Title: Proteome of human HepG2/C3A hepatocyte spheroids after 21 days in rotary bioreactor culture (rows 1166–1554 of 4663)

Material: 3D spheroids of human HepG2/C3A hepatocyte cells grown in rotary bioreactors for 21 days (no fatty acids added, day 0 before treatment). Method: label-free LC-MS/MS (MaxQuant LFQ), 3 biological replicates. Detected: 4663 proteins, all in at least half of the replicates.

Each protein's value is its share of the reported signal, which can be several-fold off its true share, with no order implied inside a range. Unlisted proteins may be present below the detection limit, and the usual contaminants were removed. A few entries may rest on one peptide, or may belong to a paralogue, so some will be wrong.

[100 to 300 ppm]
- ABAT, 4-aminobutyrate aminotransferase, mitochondrial
- ABCD3, ATP-binding cassette sub-family D member 3
- ACTR1A, Alpha-centractin
- AP2A1, AP-2 complex subunit alpha-1
- AP3B1, AP-3 complex subunit beta-1
- ARPC2, Actin-related protein 2/3 complex subunit 2
- ATP5MF, ATP synthase F(0) complex subunit f, mitochondrial
- ATP6V1E1, V-type proton ATPase subunit E 1
- BLMH, Bleomycin hydrolase
- BPNT1, 3'(2'),5'-bisphosphate nucleotidase 1
- BZW2, eIF5-mimic protein 1
- CAPN1, Calpain-1 catalytic subunit
- CBR1, Carbonyl reductase [NADPH] 1
- CBS, Cystathionine beta-synthase
- CCDC6, Coiled-coil domain-containing protein 6
- CISD1, CDGSH iron-sulfur domain-containing protein 1
- CISD2, CDGSH iron-sulfur domain-containing protein 2
- CNOT1, CCR4-NOT transcription complex subunit 1
- COX6A1, Cytochrome c oxidase subunit 6A1, mitochondrial
- CPSF6, Cleavage and polyadenylation specificity factor subunit 6
- CRKL, Crk-like protein
- CSNK2A2, Casein kinase II subunit alpha'
- CUL3, Cullin-3
- CUL4A, Cullin-4A
- CYP51A1, Lanosterol 14-alpha demethylase
- DAZAP1, DAZ-associated protein 1
- DFFA, DNA fragmentation factor subunit alpha
- DHX30, ATP-dependent RNA helicase DHX30
- DIABLO, Diablo IAP-binding mitochondrial protein
- DNAJC8, DnaJ homolog subfamily C member 8
- EIF1, Eukaryotic translation initiation factor 1
- EIF2A, Eukaryotic translation initiation factor 2A
- EIF4E, Eukaryotic translation initiation factor 4E
- EPCAM, Epithelial cell adhesion molecule
- EPPK1, Epiplakin
- ERLIN2, Erlin-2
- ETHE1, Persulfide dioxygenase ETHE1, mitochondrial
- EXOSC10, Exosome complex component 10
- FKBP5, Peptidyl-prolyl cis-trans isomerase FKBP5
- FTSJ3, pre-rRNA 2'-O-ribose RNA methyltransferase FTSJ3
- FXR1, RNA-binding protein FXR1
- GBF1, Golgi-specific brefeldin A-resistance guanine nucleotide exchange factor 1
- GNL1, Guanine nucleotide-binding protein-like 1
- GSTK1, Glutathione S-transferase kappa 1
- HMOX2, Heme oxygenase 2
- ICAM1, Intercellular adhesion molecule 1
- IGSF1, Immunoglobulin superfamily member 1
- ILVBL, 2-hydroxyacyl-CoA lyase 2
- IPO9, Importin-9
- IST1, IST1 homolog
- JUP, Junction plakoglobin
- KIF13B, Kinesin-like protein KIF13B
- LAMB1, Laminin subunit beta-1
- LZIC, Protein LZIC
- MGST1, Microsomal glutathione S-transferase 1
- MMAB, Corrinoid adenosyltransferase MMAB
- MTAP, S-methyl-5'-thioadenosine phosphorylase
- MTDH, Protein LYRIC
- MTPN, Myotrophin
- MVD, Diphosphomevalonate decarboxylase
- MVK, Mevalonate kinase
- NAA15, N-alpha-acetyltransferase 15, NatA auxiliary subunit
- NCBP1, Nuclear cap-binding protein subunit 1
- NCLN, BOS complex subunit NCLN
- NDUFA5, NADH dehydrogenase [ubiquinone] 1 alpha subcomplex subunit 5
- NDUFV2, NADH dehydrogenase [ubiquinone] flavoprotein 2, mitochondrial
- NFS1, Cysteine desulfurase
- NOC2L, Nucleolar complex protein 2 homolog
- NPM3, Nucleoplasmin-3
- NUDT21, Cleavage and polyadenylation specificity factor subunit 5
- NUP210, Nuclear pore membrane glycoprotein 210
- PAFAH1B1, Platelet-activating factor acetylhydrolase IB subunit beta
- PCCA, Propionyl-CoA carboxylase alpha chain, mitochondrial
- PCCB, Propionyl-CoA carboxylase beta chain, mitochondrial
- PDIA5, Protein disulfide-isomerase A5
- PDS5A, Sister chromatid cohesion protein PDS5 homolog A
- PELP1, Proline-, glutamic acid- and leucine-rich protein 1
- PEX14, Peroxisomal membrane protein PEX14
- PFDN5, Prefoldin subunit 5
- PGAM5, Serine/threonine-protein phosphatase PGAM5, mitochondrial
- PGP, Glycerol-3-phosphate phosphatase
- PHYHIPL, Phytanoyl-CoA hydroxylase-interacting protein-like
- PIPOX, Peroxisomal sarcosine oxidase
- POLR2B, DNA-directed RNA polymerase II subunit RPB2
- PPAT, Amidophosphoribosyltransferase
- PPIL1, Peptidyl-prolyl cis-trans isomerase-like 1
- PRKAR2A, cAMP-dependent protein kinase type II-alpha regulatory subunit
- PRKRA, Interferon-inducible double-stranded RNA-dependent protein kinase activator A
- PRPS1, Ribose-phosphate pyrophosphokinase 1
- PSMD8, 26S proteasome non-ATPase regulatory subunit 8
- PTRH2, Peptidyl-tRNA hydrolase 2, mitochondrial
- PYCR2, Pyrroline-5-carboxylate reductase 2
- QDPR, Dihydropteridine reductase
- RAB10, Ras-related protein Rab-10
- RAC1, Ras-related C3 botulinum toxin substrate 1
- RIOK1, Serine/threonine-protein kinase RIO1
- RNPEP, Aminopeptidase B
- RPA1, Replication protein A 70 kDa DNA-binding subunit
- RPL35A, Large ribosomal subunit protein eL33
- SAP18, Histone deacetylase complex subunit SAP18
- SARDH, Sarcosine dehydrogenase, mitochondrial
- SARNP, SAP domain-containing ribonucleoprotein
- SARS2, Serine--tRNA ligase, mitochondrial
- SBDS, Ribosome maturation protein SBDS
- SCARB1, Scavenger receptor class B member 1
- SDF2L1, Stromal cell-derived factor 2-like protein 1
- SEC61G, Protein transport protein Sec61 subunit gamma
- SEL1L, Protein sel-1 homolog 1
- SEPTIN7, Septin-7
- SF3B5, Splicing factor 3B subunit 5
- SHTN1, Shootin-1
- SLC25A11, Mitochondrial 2-oxoglutarate/malate carrier protein
- SMARCA1, SWI/SNF-related matrix-associated actin-dependent regulator of chromatin subfamily A member 1
- SMC2, Structural maintenance of chromosomes protein 2
- SNRNP40, U5 small nuclear ribonucleoprotein 40 kDa protein
- SNX1, Sorting nexin-1
- SRP54, Signal recognition particle subunit SRP54
- STAM, Signal transducing adapter molecule 1
- STAT1, Signal transducer and activator of transcription 1-alpha/beta
- SUPT5H, Transcription elongation factor SPT5
- SUPT6H, Transcription elongation factor SPT6
- TBCD, Tubulin-specific chaperone D
- TBRG4, FAST kinase domain-containing protein 4
- TCEA3, Transcription elongation factor A protein 3
- TIMM13, Mitochondrial import inner membrane translocase subunit Tim13
- TMEM214, Transmembrane protein 214
- TMEM43, Transmembrane protein 43
- TMOD3, Tropomodulin-3
- TMX1, Thioredoxin-related transmembrane protein 1
- U2SURP, U2 snRNP-associated SURP motif-containing protein
- UBE2V2, Ubiquitin-conjugating enzyme E2 variant 2
- UCHL3, Ubiquitin carboxyl-terminal hydrolase isozyme L3
- USP10, Ubiquitin carboxyl-terminal hydrolase 10
- USP47, Ubiquitin carboxyl-terminal hydrolase 47
- USP9X, Ubiquitin carboxyl-terminal hydrolase 9X
- UTP20, Small subunit processome component 20 homolog
- VPS29, Vacuolar protein sorting-associated protein 29
- WDR43, WD repeat-containing protein 43
- ZCCHC3, Zinc finger CCHC domain-containing protein 3

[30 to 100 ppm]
- AAMP, Angio-associated migratory cell protein
- ABHD10, Palmitoyl-protein thioesterase ABHD10, mitochondrial
- ACAD9, Complex I assembly factor ACAD9, mitochondrial
- ACSF2, Medium-chain acyl-CoA ligase ACSF2, mitochondrial
- ACSS2, Acetyl-coenzyme A synthetase, cytoplasmic
- ACTR1B, Beta-centractin
- ADD1, Alpha-adducin
- ADD3, Gamma-adducin
- AGT, Angiotensinogen
- AKAP1, A-kinase anchor protein 1, mitochondrial
- ALDH3A2, Aldehyde dehydrogenase family 3 member A2
- ALDH9A1, 4-trimethylaminobutyraldehyde dehydrogenase
- ANXA2, Annexin A2
- AP2M1, AP-2 complex subunit mu
- AP3M1, AP-3 complex subunit mu-1
- API5, Apoptosis inhibitor 5
- ARHGEF10L, Rho guanine nucleotide exchange factor 10-like protein
- ARPC1B, Actin-related protein 2/3 complex subunit 1B
- ARPC4, Actin-related protein 2/3 complex subunit 4
- ASRGL1, Isoaspartyl peptidase/L-asparaginase
- ATP5IF1, ATPase inhibitor, mitochondrial
- BOP1, Ribosome biogenesis protein BOP1
- BRIX1, Ribosome biogenesis protein BRX1 homolog
- BYSL, Bystin
- C11orf54, Ester hydrolase C11orf54
- CAP2, Adenylyl cyclase-associated protein 2
- CAST, Calpastatin
- CCAR1, Cell division cycle and apoptosis regulator protein 1
- CEBPZ, CCAAT/enhancer-binding protein zeta
- CEMIP2, Cell surface hyaluronidase CEMIP2
- CHERP, Calcium homeostasis endoplasmic reticulum protein
- CHMP4A, Charged multivesicular body protein 4a
- CIAO2B, Cytosolic iron-sulfur assembly component 2B
- CIRBP, Cold-inducible RNA-binding protein
- CLGN, Calmegin
- CNN2, Calponin-2
- COLGALT1, Procollagen galactosyltransferase 1
- COPS3, COP9 signalosome complex subunit 3
- COPS5, COP9 signalosome complex subunit 5
- COPS6, COP9 signalosome complex subunit 6
- COPZ1, Coatomer subunit zeta-1
- COX6C, Cytochrome c oxidase subunit 6C
- CPVL, Probable serine carboxypeptidase CPVL
- CTBP1, C-terminal-binding protein 1
- CTNNBL1, Beta-catenin-like protein 1
- CTSC, Dipeptidyl peptidase 1
- CUL1, Cullin-1
- CYP27A1, Sterol 26-hydroxylase, mitochondrial
- DDRGK1, DDRGK domain-containing protein 1
- DDX23, Probable ATP-dependent RNA helicase DDX23
- DDX27, Probable ATP-dependent RNA helicase DDX27
- DERA, Deoxyribose-phosphate aldolase
- DIS3, Exosome complex exonuclease RRP44
- DLG1, Disks large homolog 1
- DMD, Dystrophin
- DNAJC11, DnaJ homolog subfamily C member 11
- DNPH1, 5-hydroxymethyl-dUMP N-hydrolase
- DRG1, Developmentally-regulated GTP-binding protein 1
- DYNC1LI2, Cytoplasmic dynein 1 light intermediate chain 2
- DYNLRB1, Dynein light chain roadblock-type 1
- EBNA1BP2, Probable rRNA-processing protein EBP2
- EDF1, Endothelial differentiation-related factor 1
- EFHD2, EF-hand domain-containing protein D2
- EIF2B1, Translation initiation factor eIF2B subunit alpha
- EIF2B2, Translation initiation factor eIF2B subunit beta
- ELAC2, Zinc phosphodiesterase ELAC protein 2
- ELOC, Elongin-C
- ENOPH1, Enolase-phosphatase E1
- ENPP1, Ectonucleotide pyrophosphatase/phosphodiesterase family member 1
- ENTPD5, Nucleoside diphosphate phosphatase ENTPD5
- ERAP1, Endoplasmic reticulum aminopeptidase 1
- ESF1, ESF1 homolog
- F11R, Junctional adhesion molecule A
- F8A1, 40-kDa huntingtin-associated protein
- FAF2, FAS-associated factor 2
- FAM98B, Protein FAM98B
- FKBP11, Peptidyl-prolyl cis-trans isomerase FKBP11
- GAA, Lysosomal alpha-glucosidase
- GCSH, Glycine cleavage system H protein, mitochondrial
- GET3, ATPase GET3
- GFM1, Elongation factor G, mitochondrial
- GLRX5, Glutaredoxin-related protein 5, mitochondrial
- GNL3, Guanine nucleotide-binding protein-like 3
- GNPDA1, Glucosamine-6-phosphate deaminase 1
- GNPNAT1, Glucosamine 6-phosphate N-acetyltransferase
- GOLGA2, Golgin subfamily A member 2
- GRSF1, G-rich sequence factor 1
- GRWD1, Glutamate-rich WD repeat-containing protein 1
- H1-10, Histone H1.10
- H6PD, GDH/6PGL endoplasmic bifunctional protein
- HDAC2, Histone deacetylase 2
- HDAC6, Protein deacetylase HDAC6
- HGS, Hepatocyte growth factor-regulated tyrosine kinase substrate
- HIBCH, 3-hydroxyisobutyryl-CoA hydrolase, mitochondrial
- HMGB3, High mobility group protein B3
- HNRNPH2, Heterogeneous nuclear ribonucleoprotein H2
- HNRNPLL, Heterogeneous nuclear ribonucleoprotein L-like
- HS2ST1, Heparan sulfate 2-O-sulfotransferase 1
- HSPA4L, Heat shock 70 kDa protein 4L
- IK, Protein Red
- IRF2BP2, Interferon regulatory factor 2-binding protein 2
- ITPR2, Inositol 1,4,5-trisphosphate-gated calcium channel ITPR2
- KATNAL2, Katanin p60 ATPase-containing subunit A-like 2
- KDM1A, Lysine-specific histone demethylase 1A
- KIAA2013, Uncharacterized protein KIAA2013
- KLC1, Kinesin light chain 1
- KLC4, Kinesin light chain 4
- KPNA3, Importin subunit alpha-4
- KYNU, Kynureninase
- LANCL1, Glutathione S-transferase LANCL1
- LGALS1, Galectin-1
- LOX, Protein-lysine 6-oxidase
- LUC7L3, Luc7-like protein 3
- LYAR, Cell growth-regulating nucleolar protein
- MACROH2A2, Core histone macro-H2A.2
- MAN2A1, Alpha-mannosidase 2
- MAP4K4, Mitogen-activated protein kinase kinase kinase kinase 4
- MCMBP, Mini-chromosome maintenance complex-binding protein
- MDN1, Midasin
- METAP1, Methionine aminopeptidase 1
- MIX23, Protein MIX23
- MMUT, Methylmalonyl-CoA mutase, mitochondrial
- MPHOSPH10, U3 small nucleolar ribonucleoprotein protein MPP10
- MRPL37, Large ribosomal subunit protein mL37
- MRPL39, Large ribosomal subunit protein mL39
- MRPL44, Large ribosomal subunit protein mL44
- MRPL45, Large ribosomal subunit protein mL45
- MRPS27, Small ribosomal subunit protein mS27
- MRPS7, Small ribosomal subunit protein uS7m
- MTHFD2, Bifunctional methylenetetrahydrofolate dehydrogenase/cyclohydrolase, mitochondrial
- MTOR, Serine/threonine-protein kinase mTOR
- MYG1, MYG1 exonuclease
- NADK2, NAD kinase 2, mitochondrial
- NCAPD2, Condensin complex subunit 1
- NCKAP1, Nck-associated protein 1
- NDRG3, Protein NDRG3
- NDUFA10, NADH dehydrogenase [ubiquinone] 1 alpha subcomplex subunit 10, mitochondrial
- NDUFA12, NADH dehydrogenase [ubiquinone] 1 alpha subcomplex subunit 12
- NDUFA4, Cytochrome c oxidase subunit NDUFA4
- NDUFAF2, NADH dehydrogenase [ubiquinone] 1 alpha subcomplex assembly factor 2
- NDUFB10, NADH dehydrogenase [ubiquinone] 1 beta subcomplex subunit 10
- NDUFB9, NADH dehydrogenase [ubiquinone] 1 beta subcomplex subunit 9
- NDUFS6, NADH dehydrogenase [ubiquinone] iron-sulfur protein 6, mitochondrial
- NDUFS8, NADH dehydrogenase [ubiquinone] iron-sulfur protein 8, mitochondrial
- NIFK, MKI67 FHA domain-interacting nucleolar phosphoprotein
- NLN, Neurolysin, mitochondrial
- NOL11, Nucleolar protein 11
- NPLOC4, Nuclear protein localization protein 4 homolog
- NUP153, Nuclear pore complex protein Nup153
- NUP160, Nuclear pore complex protein Nup160
- NUP214, Nuclear pore complex protein Nup214
- NUP62, Nuclear pore glycoprotein p62
- OGFOD1, Prolyl 3-hydroxylase OGFOD1
- OGFR, Opioid growth factor receptor
- OXSR1, Serine/threonine-protein kinase OSR1
- PCYT1A, Choline-phosphate cytidylyltransferase A
- PDAP1, 28 kDa heat- and acid-stable phosphoprotein
- PDCD6, Programmed cell death protein 6
- PDHX, Pyruvate dehydrogenase protein X component, mitochondrial
- PDXK, Pyridoxal kinase
- PES1, Pescadillo homolog
- PFDN6, Prefoldin subunit 6
- PHPT1, 14 kDa phosphohistidine phosphatase
- PITPNB, Phosphatidylinositol transfer protein beta isoform
- PLCG1, 1-phosphatidylinositol 4,5-bisphosphate phosphodiesterase gamma-1
- PLOD2, Procollagen-lysine,2-oxoglutarate 5-dioxygenase 2
- PLPBP, Pyridoxal phosphate homeostasis protein
- PLRG1, Pleiotropic regulator 1
- PMM2, Phosphomannomutase 2
- POLR2A, DNA-directed RNA polymerase II subunit RPB1
- PPME1, Protein phosphatase methylesterase 1
- PPP5C, Serine/threonine-protein phosphatase 5
- PREB, Guanine nucleotide-exchange factor SEC12
- PRPSAP2, Phosphoribosyl pyrophosphate synthase-associated protein 2
- PRRC2C, Protein PRRC2C
- PSMB6, Proteasome subunit beta type-6
- PTCD3, Small ribosomal subunit protein mS39
- RAB1B, Ras-related protein Rab-1B
- RAE1, mRNA export factor RAE1
- RALA, Ras-related protein Ral-A
- RASA1, Ras GTPase-activating protein 1
- RBM12, RNA-binding protein 12
- RFC4, Replication factor C subunit 4
- RIF1, Telomere-associated protein RIF1
- RNF213, E3 ubiquitin-protein ligase RNF213
- RPL29, Large ribosomal subunit protein eL29
- RPL36AL, Ribosomal protein eL42-like
- RPS4Y1, Small ribosomal subunit protein eS4, Y isoform 1
- RPS6KA1, Ribosomal protein S6 kinase alpha-1
- RRP1, Ribosomal RNA processing protein 1 homolog A
- S100A1, Protein S100-A1
- SACM1L, Phosphatidylinositol-3-phosphatase SAC1
- SART1, U4/U6.U5 tri-snRNP-associated protein 1
- SCFD1, Sec1 family domain-containing protein 1
- SDC1, Syndecan-1
- SEC22B, Vesicle-trafficking protein SEC22b
- SEPHS1, Selenide, water dikinase 1
- SEPTIN11, Septin-11
- SF3B6, Splicing factor 3B subunit 6
- SGTA, Small glutamine-rich tetratricopeptide repeat-containing protein alpha
- SKIC2, Superkiller complex protein 2
- SKIC8, Superkiller complex protein 8
- SMAP, Small acidic protein
- SMC4, Structural maintenance of chromosomes protein 4
- SMCHD1, Structural maintenance of chromosomes flexible hinge domain-containing protein 1
- SMS, Spermine synthase
- SNAP23, Synaptosomal-associated protein 23
- SNRPE, Small nuclear ribonucleoprotein E
- SNRPG, Small nuclear ribonucleoprotein G
- SNW1, SNW domain-containing protein 1
- SRSF11, Serine/arginine-rich splicing factor 11
- SRSF5, Serine/arginine-rich splicing factor 5
- STT3B, Dolichyl-diphosphooligosaccharide--protein glycosyltransferase subunit STT3B
- SUCLA2, Succinate--CoA ligase [ADP-forming] subunit beta, mitochondrial
- SUMO1, Small ubiquitin-related modifier 1
- TAF5, Transcription initiation factor TFIID subunit 5
- TBC1D4, TBC1 domain family member 4
- TBCB, Tubulin-folding cofactor B
- TBL2, Transducin beta-like protein 2
- TBL3, Transducin beta-like protein 3
- TGFBI, Transforming growth factor-beta-induced protein ig-h3
- TGOLN2, Trans-Golgi network integral membrane protein 2
- TIMM50, Mitochondrial import inner membrane translocase subunit TIM50
- TJP1, Tight junction protein 1
- TM9SF3, Transmembrane 9 superfamily member 3
- TMED4, Transmembrane emp24 domain-containing protein 4
- TNPO3, Transportin-3
- TOMM5, Mitochondrial import receptor subunit TOM5 homolog
- TOMM6, Mitochondrial import receptor subunit TOM6 homolog
- TRMT6, tRNA (adenine(58)-N(1))-methyltransferase non-catalytic subunit TRM6
- UBE2M, NEDD8-conjugating enzyme Ubc12
- UBQLN4, Ubiquilin-4
- UFL1, E3 UFM1-protein ligase 1
- UQCR10, Cytochrome b-c1 complex subunit 9
- USP39, Ubiquitin carboxyl-terminal hydrolase 39
- UTP4, U3 small nucleolar RNA-associated protein 4 homolog
- VASP, Vasodilator-stimulated phosphoprotein
- VBP1, Prefoldin subunit 3
- VCPIP1, Deubiquitinating protein VCPIP1
- VPS4B, Vacuolar protein sorting-associated protein 4B
- VTA1, Vacuolar protein sorting-associated protein VTA1 homolog
- WDR3, WD repeat-containing protein 3
- WDR36, WD repeat-containing protein 36
- WDR77, Methylosome protein WDR77
- XPNPEP1, Xaa-Pro aminopeptidase 1
- YBX3, Y-box-binding protein 3
- YLPM1, YLP motif-containing protein 1
- ZC3H15, Zinc finger CCCH domain-containing protein 15
- ZC3HAV1, Zinc finger CCCH-type antiviral protein 1
- ZFR, Zinc finger RNA-binding protein